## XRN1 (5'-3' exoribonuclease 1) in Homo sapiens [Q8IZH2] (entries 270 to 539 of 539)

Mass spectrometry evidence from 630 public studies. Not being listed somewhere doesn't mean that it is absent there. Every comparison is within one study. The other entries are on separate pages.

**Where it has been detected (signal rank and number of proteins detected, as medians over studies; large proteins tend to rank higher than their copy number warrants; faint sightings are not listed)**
• heart left ventricle | #3200 of 6800 (2 studies, 2300 to 4100)
• bronchial epithelial cells | #2600 of 4600 (2 studies, 2400 to 2900)
• HEL92.1.7 cells | #3000 of 5800 (1 study)
• H460 cells | #3200 of 6500 (1 study)
• synovial fibroblasts | #3000 of 6000 (1 study)
• iPSC-derived microglia | #3200 of 6700 (2 studies, 2100 to 4300)
• skin | #2800 of 5000 (4 studies, 2200 to 3200)
• UPMM3 cells | #2200 of 3200 (1 study)
• prostate cancer organoids | #3300 of 7100 (1 study)
• MIA PaCa-2 cells | #3200 of 6800 (5 studies, 2100 to 4300)
• OCI-AML5 cells | #3000 of 5900 (1 study)
• NCI-H1975 cells | #3500 of 7900 (1 study)
• DAOY cells | #3300 of 7000 (1 study)
• iPSC-derived endothelial cells | #3300 of 6700 (1 study)
• mammary epithelial and breast cancer cell lines | #2600 of 4300 (1 study)
• lung microvascular endothelial cells | #2700 of 4600 (1 study)
• granulosa cells | #3000 of 5700 (1 study)
• A375 cells | #3100 of 6000 (12 studies, middle half 1900 to 3500)
• dermal lymphatic endothelial cells | #2700 of 4600 (1 study)
• induced neurons | #3500 of 7600 (3 studies, 3500 to 3700)
• iPSC-derived astrocytes | #3300 of 6900 (3 studies, 2800 to 4300)
• bone marrow mesenchymal stromal cells | #3100 of 5800 (1 study)
• NCI-H292 cells | #3100 of 6000 (1 study)
• patient-derived tumoroids | #3300 of 6600 (1 study)
• PL-21 cells | #3100 of 5700 (1 study)
• AML cells | #3100 of 5800 (4 studies, 1900 to 3400)
• SK-OV-3 cells | #2800 of 4900 (2 studies, 2300 to 3300)
• peripheral blood AML blasts | #3000 of 5500 (1 study)
• limbal epithelial stem cells | #2600 of 4100 (1 study)
• LM3 cells | #2900 of 5300 (1 study)
• SK-N-BE(2) cells (Homo sapiens with Human alphaherpesvirus 3) | #3000 of 5600 (1 study)
• C-28/I2 cells | #2500 of 3800 (1 study)
• MelJuSo cells | #3300 of 6700 (1 study)
• OV231 cells | #3500 of 7200 (1 study)
• exocrine pancreas | #3400 of 6700 (1 study)
• MCF10A cells | #3500 of 7200 (5 studies, 1900 to 4100)
• medulloblastoma | #3600 of 7700 (2 studies, 3000 to 4200)
• vertebra bone marrow | #3000 of 5400 (1 study)
• HCT116 cells | #3400 of 6700 (16 studies, middle half 2500 to 3700)
• MV4-11 cells | #3400 of 6700 (5 studies, 2500 to 3900)
• Calu-3 cells | #3500 of 7400 (2 studies, 3500 to 3600)
• ML-2 cells | #3100 of 5800 (1 study)
• MNT-1 cells | #3100 of 5800 (2 studies, 2300 to 4000)
• pancreatic cancer cells | #3500 of 7000 (2 studies, 2800 to 4100)
• metastatic pancreatic ductal adenocarcinoma tumor | #3500 of 7000 (1 study)
• sperm | #3400 of 6800 (2 studies, 3000 to 3800)
• KCNR cells | #3900 of 8700 (1 study)
• Caco-2 cells | #3400 of 6800 (3 studies, 1500 to 3500)
• OECM-1 cells | #3400 of 6700 (1 study)
• AC16 cells | #3300 of 6500 (2 studies, 2600 to 4100)
• LPS141 cells | #3400 of 6600 (1 study)
• dermal microvascular endothelial cells | #3400 of 6700 (2 studies, 2600 to 4200)
• enteroids | #3300 of 6300 (1 study)
• breast tumor | #2900 of 4900 (3 studies, 2400 to 3900)
• intestinal organoid monolayers (Homo sapiens with microbial community) | #3300 of 6300 (1 study)
• articular chondrocytes | #3600 of 7200 (1 study)
• SW480 cells | #3500 of 6900 (7 studies, 2600 to 3900)
• H441 cells | #3700 of 7700 (2 studies, 3500 to 3900)
• adrenal gland | #3500 of 6900 (2 studies, 3200 to 3800)
• KG-1 cells | #3300 of 6000 (1 study)
• colon organoids | #3100 of 5400 (2 studies, 1600 to 4600)
• skin tumor | #3400 of 6500 (1 study)
• bladder cancer cell lines | #3000 of 4900 (1 study)
• Huh7 cells (Homo sapiens with Severe acute respiratory syndrome coronavirus 2) | #3700 of 7600 (1 study)
• SK-N-BE(2)-C cells | #2900 of 4700 (1 study)
• A431 cells | #3800 of 8000 (2 studies, 2900 to 4800)
• iPSC-derived astrocytes (Homo sapiens with JC polyomavirus) | #3800 of 7600 (1 study)
• EBC-1 cells | #3600 of 7100 (1 study)
• Flp-In T-REx 293 cells | #3900 of 8300 (1 study)
• iPSC-derived macrophages | #3700 of 7200 (2 studies, 3000 to 4400)
• SH-SY5Y cells | #3900 of 8000 (10 studies, middle half 3500 to 4000)
• HT-29 cells | #4000 of 8300 (4 studies, 1700 to 4200)
• Huh7 cells (Homo sapiens with MERS coronavirus) | #3600 of 6900 (1 study)
• white matter | #3600 of 6900 (1 study)
• Caco-2 cells (Homo sapiens with Severe acute respiratory syndrome coronavirus 2) | #3500 of 6300 (2 studies, 3400 to 3500)
• ES-2 cells | #3000 of 4800 (1 study)
• pelvis bone marrow | #3300 of 5500 (1 study)
• Huh7 cells | #3800 of 7500 (8 studies, middle half 3500 to 4400)
• cultured adipocytes | #3400 of 6000 (1 study)
• peripheral blood leukemia cells | #3300 of 5600 (2 studies, 3300 to 3400)
• monocyte-derived macrophages | #3400 of 5800 (3 studies, 3200 to 4000)
• valve interstitial cells | #3900 of 7600 (1 study)
• cardiac organoids | #3600 of 6600 (1 study)
• KM12 cells | #3600 of 6700 (1 study)
• MAST109 cells | #4100 of 8700 (1 study)
• KG-1a cells | #3400 of 6000 (1 study)
• NIH:OVCAR-3 cells | #3100 of 4900 (1 study)
• BE(2)-C cells | #3800 of 7400 (1 study)
• THP-1 cells (Homo sapiens with Semliki Forest virus) | #3100 of 4900 (1 study)
• pelvis | #3300 of 5400 (1 study)
• NB4 cells | #3500 of 6000 (1 study)
• T-REx-293 cells | #3800 of 7100 (2 studies, 3500 to 4000)
• Mast97 cells | #4200 of 8700 (1 study)
• DLD-1 cells | #3700 of 6600 (5 studies, 1800 to 4000)
• coronary artery endothelial cells | #3100 of 4800 (1 study)
• MFM223 and MDA-MB-231 cells | #3800 of 6900 (1 study)
• induced pluripotent stem cells | #4000 of 7700 (9 studies, middle half 3600 to 4900)
• breast | #3700 of 6600 (2 studies, 3100 to 4200)
• glioblastoma cells | #3800 of 7200 (3 studies, 1300 to 4400)
• gastric cancer cell lines | #3900 of 7500 (1 study)
• IMR-90 cells | #3900 of 7500 (1 study)
• PLB-985 cells | #3500 of 5900 (1 study)
• HCT-15 cells | #3400 of 5400 (1 study)
• thoracic aorta | #3800 of 6800 (1 study)
• oral squamous cell carcinoma | #3100 of 4600 (1 study)
• MM6 cells | #3600 of 5900 (1 study)
• CaOV3 cells | #3300 of 5000 (1 study)
• Huh7 cells (Homo sapiens with SARS coronavirus) | #3800 of 6500 (1 study)
• midbrain organoids | #3700 of 6300 (1 study)
• SW620 cells | #3900 of 6800 (3 studies, 3200 to 4700)
• iPSC-derived neurons | #4200 of 8200 (2 studies, 4200 to 4300)
• head and neck squamous cell carcinoma tumor | #4500 of 9200 (1 study)
• ME-1 cells | #3600 of 5800 (1 study)
• Mono-Mac-6 cells | #3600 of 6000 (1 study)
• cerebral organoids | #4100 of 7500 (3 studies, 3600 to 4700)
• OVSAHO cells | #3300 of 5000 (1 study)
• SK-N-SH cells (Homo sapiens with Severe acute respiratory syndrome coronavirus 2) | #3200 of 4600 (1 study)
• SD-1 cells | #3600 of 5700 (1 study)
• intestinal epithelial cell monolayers | #3500 of 5500 (1 study)
• tonsil | #3400 of 5000 (1 study)
• left atrium | #3500 of 5300 (1 study)
• iPSC-derived cardiomyocytes | #4500 of 8800 (2 studies, 4200 to 4700)
• retinal pigment epithelium | #4100 of 7100 (1 study)
• UT-7 cells | #3700 of 5900 (1 study)
• HepG2 cells | #4400 of 8200 (7 studies, 2400 to 5300)
• iPSC-derived retinal pigment epithelium | #4200 of 7600 (1 study)
• skin organoid epidermis | #4100 of 7100 (1 study)
• pancreas | #3800 of 6200 (3 studies, 1600 to 4100)
• mobilized peripheral blood CD34+ cells | #4400 of 8300 (1 study)
• right atrium | #3600 of 5300 (1 study)
• NCI-H2030 cells | #3900 of 6200 (1 study)
• vertebra | #3700 of 5700 (1 study)
• SKM-1 cells | #3800 of 6000 (1 study)
• HMC3 cells | #4400 of 8100 (2 studies, 4200 to 4700)
• AsPC-1 cells | #4000 of 6700 (1 study)
• KURAMOCHI cells | #3500 of 5100 (1 study)
• liver | #4200 of 7000 (3 studies, 3600 to 5100)
• endothelial colony forming cells | #4500 of 8300 (1 study)
• left ventricle | #3800 of 5600 (2 studies, 3400 to 4200)
• N/TERT-1 keratinocytes | #4200 of 6900 (1 study)
• liver metastasis | #4200 of 7000 (1 study)
• leukemic stem/progenitor cells | #4500 of 7800 (1 study)
• iPSC-derived myoblasts | #3800 of 5700 (1 study)
• Huh1 cells | #3900 of 5900 (2 studies, 2600 to 5200)
• prefrontal cortex | #4700 of 8500 (1 study)
• colorectal tumor | #4600 of 8000 (2 studies, 4000 to 5200)
• KM12L4a cells | #3900 of 5600 (1 study)
• lung tumor | #4300 of 6800 (2 studies, 4200 to 4300)
• microglia | #4400 of 7200 (1 study)
• trophectoderm-like cells | #4800 of 8600 (1 study)
• umbilical vein endothelial cells | #4000 of 5900 (3 studies, 2100 to 4400)
• cortical organoids | #4000 of 6100 (1 study)
• kidney cortex | #4100 of 6200 (1 study)
• A549 cells (Homo sapiens with Human adenovirus C serotype 5) | #3900 of 5600 (1 study)
• lung adenocarcinoma cells | #4400 of 7100 (2 studies, 3900 to 4900)
• KM12SM cells | #4300 of 6700 (1 study)
• transplanted colon organoids | #4400 of 6700 (1 study)
• choroid plexus organoids | #4300 of 6300 (1 study)
• SK-MEL-2 cells | #4500 of 6600 (1 study)
• brain | #4400 of 6300 (1 study)
• iPSC-derived cardiac cells | #4700 of 6800 (1 study)
• mammary xenograft tumor (Homo sapiens with Mus musculus) | #5500 of 8100 (1 study)

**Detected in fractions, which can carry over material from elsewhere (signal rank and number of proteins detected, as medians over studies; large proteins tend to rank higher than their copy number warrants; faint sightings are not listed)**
• fibroblasts, organelles (Homo sapiens with Murine respirovirus) | #340 of 6700 (1 study)
• fibroblasts, organelles | #370 of 6700 (1 study)
• H1299 cells, nuclear inclusions | #510 of 3300 (1 study)
• fibroblasts, cytosol | #780 of 6100 (1 study)
• fibroblasts, cytosol (Homo sapiens with Murine respirovirus) | #770 of 5900 (1 study)
• fibroblasts, nucleus (Homo sapiens with Murine respirovirus) | #950 of 6600 (1 study)
• fibroblasts, nucleus | #1000 of 6600 (1 study)
• rhabdomyosarcoma cells, membranes | #1200 of 4500 (1 study)
• Huh7 cells, cytoplasm | #1300 of 5700 (1 study)
• angular gyrus, sarkosyl-insoluble fraction | #1800 of 7500 (1 study)
• engineered vascular tissue, ECM-enriched extract (guanidine) | #2300 of 7800 (1 study)

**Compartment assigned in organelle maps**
• nucleus (UniProt gives cytoplasm) | U2OS cells, NCI-H1975 cells, THP-1 cells, CFBE41o- cells

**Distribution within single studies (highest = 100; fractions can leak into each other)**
• HCC1569 cells 100, SK-BR-3 cells 91, HCC70 cells 85, HCC1954 cells 70, down to HCC1187 cells 57
• foreskin fibroblasts 100, induced pluripotent stem cells 54, embryoid bodies 46
• RKO cells 100, HT-29 cells 68, induced pluripotent stem cells 56
• foreskin fibroblasts 100, embryoid bodies 59, embryonic stem cells 51
• OCI-AML2 cells 100, RS4;11 cells 96, SIG-M5 cells 82, SET-2 cells 76, down to EOL-1 cells 24
• RPMI-7951 cells 100, SH-4 cells 95, A375 cells 66, SK-MEL-3 cells 55, down to G-361 cells 50
• HUVEC 100, iPSC-derived endothelial cells 86, induced pluripotent stem cells 32
• CAL-33 cells 100, HEK293T cells 54, Jurkat cells 49, SK-N-AS cells 13
• RPE1 cells 100, HEK293T cells 89, HCT116 cells 73, U2OS cells 54
• SNU-387 cells 100, PH5CH hepatocytes 67, SNU-182 cells 66, HLE cells 46, down to HuH-6 cells 17
• A431 cells 100, LPS141 cells 86, BLM cells 70, NCI-H1975 cells 68, down to SK-MEL-2 cells 50
• Panc 10.05 cells 100, HPAC cells 71, SW1990 cells 67, PANC-1 cells 58, down to AsPC-1 cells 24
• SNU-387 cells 100, PH5CH-LTm cells 75, PH5CM-LTb1 cells 75, PH5CH cells 68, down to Huh-6 cells 17
• fractions of HEK293T cells: whole 100, microsomes 71, SEC61b-positive ER membrane vesicles 45

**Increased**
• human A549 lung epithelial cells carrying an ISG15-promoter Renilla reporter (AIR cells) | IFN-beta deltaS13 10x vs mock | 1.5x (n=3)
• cultured human brain endothelial cells | interferon gamma vs untreated | 1.7x (n=3)
• human Caco-2 cells | TNFa-mix vs untreated | 1.5x (n=6)
• human pluripotent stem cell-derived cardiac organoids (DM-matured) with corrected DSP gene | INCB054329 vs vehicle in DSP-corrected organoids | 2.6x (n=4)
• human CHLA-25 Ewing sarcoma cells with doxycycline-inducible EWSR1-ERG shRNA | doxycycline-induced EWSR1-ERG knockdown vs untreated | 1.5x (n=3)
• colorectal cancer patient-derived organoid cells expanded in culture | interferon gamma (600 ng/ml, 48 h) vs DMSO vehicle control | 1.8x (n=3)
• urea-soluble insoluble fraction of human HEK293 cells transfected with huntingtin exon 1 constructs | Httex1 72Q-GFP vs GFP alone | 2x (n=3)
• cultured human umbilical vein endothelial cells | interferon gamma vs untreated | 1.8x (n=3)
• H9 human embryonic stem cells differentiating into induced neurons by NGN2 induction | day 1 vs day 0 of neuronal differentiation | 1.6x (n=2)
• H9 human embryonic stem cells differentiating into induced neurons by NGN2 induction | day 2 vs day 0 of neuronal differentiation | 2x (n=2)
• H9 human embryonic stem cells differentiating into induced neurons by NGN2 induction | day 4 vs day 0 of neuronal differentiation | 2x (n=2)
• H9 human embryonic stem cells differentiating into induced neurons by NGN2 induction | day 6 vs day 0 of neuronal differentiation | 1.8x (n=2); this study has 3 more such comparisons
• human iPSC-derived endothelial cells vs human induced pluripotent stem cells | iPSC-derived endothelial cells (day 21) vs undifferentiated iPSCs | 2.8x (n=3)
• human induced pluripotent stem cells differentiated into keratinocytes in culture | day 17 of differentiation vs day 0 | 2.1x (n=5)
• human iPSC-derived macrophages (KOLF2 line) differentiated in culture | LPS (24 h) vs unstimulated | 1.5x (n=3)
• human KOLF2.1J iPSCs differentiated into neurons in culture | day 3 of neuronal differentiation vs undifferentiated iPSCs | 2.3x (n=5)
• human KOLF2.1J iPSCs differentiated into neurons in culture | day 7 of neuronal differentiation vs undifferentiated iPSCs | 2.1x (n=5)
• human KOLF2.1J iPSCs differentiated into neurons in culture | day 10 of neuronal differentiation vs undifferentiated iPSCs | 1.9x (n=5)
• human KOLF2.1J iPSCs differentiated into neurons in culture | day 14 of neuronal differentiation vs undifferentiated iPSCs | 1.8x (n=5)
• human NGN3-inducible iPSC-derived neurons (NGN3m line) differentiated in culture | day 3 vs day 0 of doxycycline-induced NGN3 differentiation | 2.3x (n=3)
• human NGN3-inducible iPSC-derived neurons (NGN3m line) differentiated in culture | day 5 vs day 0 of doxycycline-induced NGN3 differentiation | 1.8x (n=3)
• human JeKo-1 mantle cell lymphoma cells with CRISPR activation | CTL019 CAR-T cells (3 days) vs no CAR-T cells, non-targeting control | 2.3x (n=3)
• liver tissue from patients with hepatocellular carcinoma | hepatocellular carcinoma tumor vs adjacent non-tumor tissue | 2.5x (n=124)
• human LUHMES cells differentiated towards neurons in culture | day 15 of differentiation vs day 0, wild type | 1.8x (n=3)
• cultured human lung endothelial cells | interferon gamma vs untreated | 1.8x (n=3)
• human MDA-MB-231 triple-negative breast cancer cells | radioresistant vs parental (radiosensitive) | 2.2x (n=3)
• in vitro polarized macrophages derived from blood monocytes of healthy donors | M1 polarization (LPS + IFN-gamma) vs M2 polarization (IL-4 + IL-13) | 2.2x (n=3)
• monocyte-derived myeloid cells from healthy human blood donors | CAF-induced MDSC vs immature dendritic cells | 1.6x (n=3)
• primary human myotubes differentiated in culture from skeletal muscle myoblasts in serum-free medium | day 10 vs day 1 of differentiation, without IGF1 | 3x (n=4)
• primary human myotubes differentiated in culture from skeletal muscle myoblasts in serum-free medium | day 10 vs day 1 of differentiation, with IGF1 | 2.2x (n=4)
• human NCI-H1944 lung adenocarcinoma cells | IFN-γ (24 h) vs no IFN-γ, both with negative control siRNA | 1.7x (n=3)
• human NCI-H1944 lung adenocarcinoma cells | IFN-γ (48 h) vs no IFN-γ, both with negative control siRNA | 1.5x (n=3)
• human NCI-H1944 lung adenocarcinoma cells | IFN-γ (24 h) vs no IFN-γ, both with PTP4A1 siRNA | 1.6x (n=3)
• human NCI-H1944 lung adenocarcinoma cells | IFN-γ (48 h) vs no IFN-γ, both with PTP4A1 siRNA | 1.4x (n=3)
• full-thickness skin biopsies from leg wounds of healthy older adults | 2 days after wounding vs 1 day after wounding | 2.6x (n=14)
• full-thickness skin biopsies from leg wounds of healthy older adults | 7 days after wounding vs 1 day after wounding | 2.1x (n=14)
• human SW1222 colorectal cancer cells | acidic pH 6.4 vs pH 7.4, both in hypoxia | 1.6x (n=3)
• human THP-1 monocytic cells | 40 nM bis-HTE-dd-cGAMP for 18 h vs untreated | 1.6x (n=4)
• PMA-differentiated human THP-1 macrophages | heat-inactivated MVA (12 h) vs mock-infected (12 h) | 1.8x (n=2)
• PMA-differentiated human THP-1 macrophages | LPS + IFNγ (48 h) vs PBS control | 7.8x (n=4)

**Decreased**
• human A549 lung adenocarcinoma cells pre-treated with interferon alpha | RTCB knockout vs non-targeting control, both pre-treated with interferon alpha | 1.7x (n=4)
• human cerebral organoids derived from stem cells | day 120 vs day 0 of differentiation | 1.5x (n=4)
• 10-week cortical organoids differentiated from human induced pluripotent stem cells vs human induced pluripotent stem cells (UCLiOO017-A-1 line) | cortical organoids (BrainPhys medium) vs undifferentiated iPSCs | 8.3x (n=3)
• human FreeStyle 293-F (HEK293) suspension cells | AAV5 triple transfection (72 h) vs mock transfection | 1.7x (n=3)
• human HEK-293 cells with a doxycycline-inducible GFP-TDP-43 wild type transgene | doxycycline induction of GFP-TDP-43 wild type vs uninduced | 1.8x (n=4)
• human HEK293T cells | chronic heat stress 39 °C for 1 day vs 37 °C, wild type | 1.5x (n=3)
• human HEK293T cells | MG132 vs DMSO in complete medium | 1.6x (n=4)
• human HEK293T cells | MG132 vs DMSO in cysteine-free medium | 1.6x (n=4)
• human Huh7 cells | 10 µM DUBTAC A1 (48 h) vs DMSO | 1.6x (n=3)
• human induced pluripotent stem cells 201B7 vs human dermal fibroblasts HDF1388 in culture | iPSC 201B7 vs parental dermal fibroblasts | 2.8x (n=3)
• human JeKo-1 mantle cell lymphoma cells with CRISPR activation | RNF19B activation vs non-targeting control, both after CTL019 CAR-T cells | 1.6x (n=3)
• NP-40-soluble proteins of human K562 cells | heat shock (2 h recovery) vs mock shock | 1.3x (n=3)
• NP-40-soluble proteins of human K562 cells | heat shock (3 h recovery) vs mock shock | 1.3x (n=3)
• human OE33 oesophageal adenocarcinoma cells | radioresistant OE33R vs parental radiosensitive OE33P | 1.7x (n=4)
• human ReNcell neural stem cells differentiated into neurons | day 8 vs day 0 of neuronal induction, 2D culture | 1.5x (n=2)
• human ReNcell neural stem cells differentiated into neurons | day 18 vs day 0 of neuronal induction, 2D culture | 2.4x (n=2)
• human ReNcell neural stem cells differentiated into neurons | day 18 vs day 0 of neuronal induction, 3D culture | 1.4x (n=2)
• human SUM159 breast cancer cells | MZ1-resistant vs parental | 1.6x (n=4)
• human U-2 OS osteosarcoma cells | CPSF6 knockdown vs non-silencing control, both at 37 °C | 1.5x (n=4)
• human U-2 OS osteosarcoma cells | CPSF6 knockdown vs non-silencing control, both at 32 °C | 1.9x (n=4)

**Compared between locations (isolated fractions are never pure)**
• Homo sapiens CD4+ T cells | nucleus vs cytosol, resting cells | 1.4x lower (n=3)
• Homo sapiens CD4+ T cells | membrane/organelle fraction vs cytosol, resting cells | 1.7x lower (n=3)
• Homo sapiens | fibroblasts vs iPSCs | 1.8x higher (n=3)
• Homo sapiens | foreskin fibroblasts vs H9 embryonic stem cells | 1.9x higher (n=3)
• Homo sapiens | foreskin fibroblasts vs HS980 embryonic stem cells | 1.6x higher (n=3)
• human HEK293T cells expressing cleavable epitope-tagged SEC61b | microsomes vs cell lysate | 1.4x lower (n=3)
• Homo sapiens | HepG2 cells vs PH5CH hepatocytes | 2.2x lower (n=3)
• Homo sapiens | HUVECs vs iPSCs | 3.1x higher (n=3)
• Homo sapiens | hiPS cells vs HEK293 cells, both carrying inducible KRAB-dCas9 | 4.2x lower (n=3)
• Homo sapiens | liver sinusoidal endothelial cells vs hepatocytes | 2.7x higher (n=3)
• Homo sapiens | RKO cells vs iPSCs | 1.8x higher (n=3)

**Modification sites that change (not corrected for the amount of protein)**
• S1215 phosphorylation (Q8IZH2): human DLD-1 cells | 10% serum (10 min) vs untreated | 1.7x higher (n=4)
• S1299 phosphorylation (Q8IZH2): human BL-2 Burkitt lymphoma cells | 30 min anti-IgM stimulation vs unstimulated, both with DMSO solvent | 1.4x higher (n=2)
• S1299 phosphorylation (Q8IZH2): human PANC-1 pancreatic carcinoma cells | vvDD-IL2 vaccinia virus infection vs mock | 1.4x higher (n=4)
• S1328 phosphorylation (Q8IZH2): human cardiac myocytes (HCM) in culture | 10% serum (10 min) vs untreated | 4.6x lower (n=4)
• S1645 phosphorylation (Q8IZH2): human BL-2 Burkitt lymphoma cells | 30 min anti-IgM stimulation vs unstimulated, both with DMSO solvent | 1.3x lower (n=2)
• S1688 phosphorylation (Q8IZH2): human RPE1 epithelial cells | DYRK1B-SFB overexpression (doxycycline, 36 h) vs DYRK1B control line | 1.6x higher (n=2)
• S1705 phosphorylation (Q8IZH2): human cardiac myocytes (HCM) in culture | 10% serum (10 min) vs untreated | 3.2x higher (n=4)
• Y1394 phosphotyrosine (Q8IZH2): human TMD8 lymphoma cells expressing BTK | BTK L528W vs wild-type BTK, both DMSO-treated | 1.4x higher (n=2)
• Y369 phosphotyrosine (Q8IZH2): human TMD8 lymphoma cells expressing BTK | BTK L528W vs wild-type BTK, both DMSO-treated | 1.5x higher (n=2)
• Y369 phosphotyrosine (Q8IZH2): human TMD8 lymphoma cells expressing BTK | pirtobrutinib vs DMSO in wild-type BTK cells | 1.8x higher (n=2)
• Y369 phosphotyrosine (Q8IZH2): human TMD8 lymphoma cells expressing BTK | pirtobrutinib vs DMSO in BTK L528W cells | 1.5x higher (n=3)